Title: Arabidopsis thaliana LSM6B, Sm-like protein LSM36B

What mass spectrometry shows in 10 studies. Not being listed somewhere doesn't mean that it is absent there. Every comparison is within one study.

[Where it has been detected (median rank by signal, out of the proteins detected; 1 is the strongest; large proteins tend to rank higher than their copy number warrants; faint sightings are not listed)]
- whole plant [rank 2700 of 7700 (2 studies, 1600 to 3700)]
- seedling [rank 2800 of 6100 (5 studies, 2500 to 3600)]
- leaf epidermis [rank 2300 of 3700 (1 study)]
- seed [rank 3800 of 7800 (1 study)]

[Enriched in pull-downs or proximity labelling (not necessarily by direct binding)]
- AtGRP7 RNA-bait pull-down vs empty beads [pull-downs with beads from nucleoplasmic protein extract of Arabidopsis thaliana]: 3-fold (n=4)